DNA–protein crosslinks in CSB-knockout human RPE1 cells 6 h after formaldehyde versus immediately after

hTERT-RPE1 cells lacking CSB (ERCC6) were serum-starved and exposed to a pulse of 1.75 mM formaldehyde. They were collected immediately or after 6 hours in drug-free medium. CSB senses RNA polymerase II stalled at DNA damage and initiates transcription-coupled repair; its loss is the most common cause of Cockayne syndrome. Proteins covalently bound to DNA were isolated by PxP, an agarose-plug method that electro-elutes away unattached proteins.

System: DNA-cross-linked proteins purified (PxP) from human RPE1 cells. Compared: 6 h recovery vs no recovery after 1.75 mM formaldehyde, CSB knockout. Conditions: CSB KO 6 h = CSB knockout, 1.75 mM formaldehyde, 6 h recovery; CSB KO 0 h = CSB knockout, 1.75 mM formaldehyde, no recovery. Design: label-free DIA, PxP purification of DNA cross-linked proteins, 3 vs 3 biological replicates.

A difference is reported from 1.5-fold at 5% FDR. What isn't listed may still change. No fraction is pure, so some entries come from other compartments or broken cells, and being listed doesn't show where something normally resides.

Of 1441 proteins tested, 2 were higher and 51 lower in “CSB KO 6 h” than in “CSB KO 0 h”.

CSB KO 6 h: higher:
* BANF1 (Barrier-to-autointegration factor)  21x, q=0.007
* PSME3 (Proteasome activator complex subunit 3)  3.1x, q=0.05

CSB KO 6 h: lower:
* TOP1 (DNA topoisomerase 1)  12x, q=0.01
* HNRNPC (Heterogeneous nuclear ribonucleoproteins C1/C2)  9.6x, q=0.007
* DHX9 (ATP-dependent RNA helicase A)  8.4x, q=0.007
* ALYREF (THO complex subunit 4)  8.1x, q=0.01
* EBNA1BP2 (Probable rRNA-processing protein EBP2)  7.7x, q=0.02
* HNRNPCL3/HNRNPCL1/HNRNPCL4 (Heterogeneous nuclear ribonucleoprotein C-like 3)  7.3x, q=0.01
* HNRNPA0 (Heterogeneous nuclear ribonucleoprotein A0)  6.8x, q=0.007
* HNRNPR (Heterogeneous nuclear ribonucleoprotein R)  6.8x, q=0.007
* PTBP1 (Polypyrimidine tract-binding protein 1)  6.3x, q=0.01
* HNRNPA3 (Heterogeneous nuclear ribonucleoprotein A3)  6.2x, q=0.01
* HNRNPA1 (Heterogeneous nuclear ribonucleoprotein A1)  6.1x, q=0.04
* RALY (RNA-binding protein Raly)  5.7x, q=0.01
* BMS1 (Ribosome biogenesis protein BMS1 homolog)  5.5x, q=0.02
* ILF2 (Interleukin enhancer-binding factor 2)  5.4x, q=0.007
* HNRNPU (Heterogeneous nuclear ribonucleoprotein U)  5.4x, q=0.02
* RSL1D1 (Ribosomal L1 domain-containing protein 1)  5.2x, q=0.01
* RBMX (RNA-binding motif protein, X chromosome)  5.1x, q=0.03
* HNRNPM (Heterogeneous nuclear ribonucleoprotein M)  5.1x, q=0.02
* NOC3L (Nucleolar complex protein 3 homolog)  5x, q=0.02
* YTHDC1 (YTH domain-containing protein 1)  4.4x, q=0.03
* ILF3 (Interleukin enhancer-binding factor 3)  4.4x, q=0.03
* DDX21 (Nucleolar RNA helicase 2)  4.4x, q=0.02
* SYNCRIP (Heterogeneous nuclear ribonucleoprotein Q)  4.4x, q=0.03
* MATR3 (Matrin-3)  4.4x, q=0.01
* HNRNPL (Heterogeneous nuclear ribonucleoprotein L)  4.4x, q=0.05
* ZNF462 (Zinc finger protein 462)  4.4x, q=0.04
* CEP152 (Centrosomal protein of 152 kDa)  4.1x, q=0.04
* PDCD11 (Protein RRP5 homolog)  4.1x, q=0.04
* MYEF2 (Myelin expression factor 2)  3.9x, q=0.03
* NRF1 (Nuclear respiratory factor 1)  3.9x, q=0.01
* DDX5 (Probable ATP-dependent RNA helicase DDX5)  3.7x, q=0.03
* RPS24 (Small ribosomal subunit protein eS24)  3.6x, q=0.04
* HNRNPLL (Heterogeneous nuclear ribonucleoprotein L-like)  3.6x, q=0.01
* RBM14 (RNA-binding protein 14)  3.6x, q=0.02
* GNL3 (Guanine nucleotide-binding protein-like 3)  3.5x, q=0.02
* QKI (KH domain-containing RNA-binding protein QKI)  3.5x, q=0.03
* HNRNPDL (Heterogeneous nuclear ribonucleoprotein D-like)  3.4x, q=0.04
* WDR3 (WD repeat-containing protein 3)  3.4x, q=0.04
* CCAR2 (Cell cycle and apoptosis regulator protein 2)  3.3x, q=0.04
* FBL (rRNA 2'-O-methyltransferase fibrillarin)  3.3x, q=0.02
* RPL6 (Large ribosomal subunit protein eL6)  3.2x, q=0.03
* PCNT (Pericentrin)  3.2x, q=0.03
* FUBP1 (Far upstream element-binding protein 1)  3.1x, q=0.05
* HNRNPK (Heterogeneous nuclear ribonucleoprotein K)  2.9x, q=0.04
* HNRNPUL2 (Heterogeneous nuclear ribonucleoprotein U-like protein 2)  2.9x, q=0.03
* SUPT5H (Transcription elongation factor SPT5)  2.8x, q=0.03
* NONO (Non-POU domain-containing octamer-binding protein)  2.8x, q=0.04
* LRPPRC (Leucine-rich PPR motif-containing protein, mitochondrial)  2.7x, q=0.04
* EIF3D (Eukaryotic translation initiation factor 3 subunit D)  2.7x, q=0.03
* RPL23A (Large ribosomal subunit protein uL23)  2.6x, q=0.04
* PURA (Transcriptional activator protein Pur-alpha)  2.3x, q=0.03

Without CSB, hnRNPs, DHX9, topoisomerase 1 and nucleolar factors such as fibrillarin and EBNA1BP2 are still strongly depleted after recovery, while BANF1 increases about 20-fold. Global clearance of these crosslinks therefore does not obviously need CSB, which may act only at transcribed loci that this bulk measurement cannot resolve.